Title: Sus scrofa PLCL2 (Phosphoinositide phospholipase C)

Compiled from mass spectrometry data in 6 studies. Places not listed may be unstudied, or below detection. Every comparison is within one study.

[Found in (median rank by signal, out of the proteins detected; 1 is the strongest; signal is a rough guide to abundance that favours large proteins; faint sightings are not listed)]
caudate nucleus	no. 1300 of 5100 (1 study)
cerebral cortex	no. 2100 of 4600 (1 study)
longissimus dorsi muscle	no. 3400 of 5100 (1 study)
pituitary gland	no. 4100 of 6400 (1 study)

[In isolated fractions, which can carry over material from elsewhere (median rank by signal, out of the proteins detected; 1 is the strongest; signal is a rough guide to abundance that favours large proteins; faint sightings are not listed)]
seminal plasma, extracellular vesicles	no. 370 of 1700 (3 studies, 230 to 410)